== Metabolites identified in dried garlic (Allium sativum) ethanol extract ==

Dried garlic cloves were extracted with ethanol and analysed by reverse-phase liquid chromatography with positive-mode tandem mass spectrometry. Compounds were named by matching fragmentation spectra against reference libraries, so the list covers only a small part of what garlic contains. Garlic is known for sulfur compounds derived from S-allylcysteine and its gamma-glutamyl peptides, which are precursors of alliin and allicin.

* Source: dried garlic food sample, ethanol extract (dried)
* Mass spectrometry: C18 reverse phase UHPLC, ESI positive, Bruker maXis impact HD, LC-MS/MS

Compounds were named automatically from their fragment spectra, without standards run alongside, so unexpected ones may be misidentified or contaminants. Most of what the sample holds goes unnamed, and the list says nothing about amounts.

* Feruloyltyramine
* Glutamyl-S-allylcysteine
* N-Feruloyl-3-methoxytyramine
* Phenylalanine
* Tetrahydroharman-3-carboxylic acid
* Tryptophan
* Tyrosine

Glutamyl-S-allylcysteine is a characteristic garlic sulfur peptide and a storage precursor in the alliin pathway. Feruloyltyramine and N-feruloyl-3-methoxytyramine are hydroxycinnamic acid amides reported from Allium species. Tetrahydroharman-3-carboxylic acid is a tetrahydro-beta-carboline that forms from tryptophan and has been reported in garlic and other processed foods.